# EF-hand domain family member D2 (EFHD2), Canis lupus [F1PIV8]

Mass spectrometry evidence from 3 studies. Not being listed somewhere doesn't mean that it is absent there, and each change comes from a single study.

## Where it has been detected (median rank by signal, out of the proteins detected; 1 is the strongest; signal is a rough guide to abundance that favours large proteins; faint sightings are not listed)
* SI-6 cells (Canis lupus familiaris with Influenza A virus); no. 550 of 1300 (1 study)
* MDCK cells (Canis lupus familiaris with Influenza A virus); no. 630 of 1300 (1 study)
* endothelial colony-forming cells; no. 1800 of 7200 (1 study)

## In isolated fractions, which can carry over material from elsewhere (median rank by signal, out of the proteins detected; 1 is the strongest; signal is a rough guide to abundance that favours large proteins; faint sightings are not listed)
* proximal colon, mucus; no. 410 of 3200 (1 study)
* distal colon, mucus; no. 470 of 3600 (1 study)
* ileum, mucus; no. 440 of 3100 (1 study)
* duodenum, mucus; no. 460 of 3300 (1 study)
* jejunum, mucus; no. 490 of 3500 (1 study)
* cecum, mucus; no. 570 of 2700 (1 study)